Title: zgc:64106, Uncharacterized protein LOC393348 in Danio rerio

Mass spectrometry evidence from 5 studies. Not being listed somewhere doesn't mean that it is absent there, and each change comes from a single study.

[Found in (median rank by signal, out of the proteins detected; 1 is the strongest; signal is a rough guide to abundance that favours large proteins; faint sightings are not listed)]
- liver: #310 of 3000 (2 studies, 280 to 350)
- atrium: #660 of 5300 (1 study)
- ventricle: #910 of 5000 (1 study)
- larva: #3600 of 6000 (1 study)
- larval trunk: #4500 of 6800 (1 study)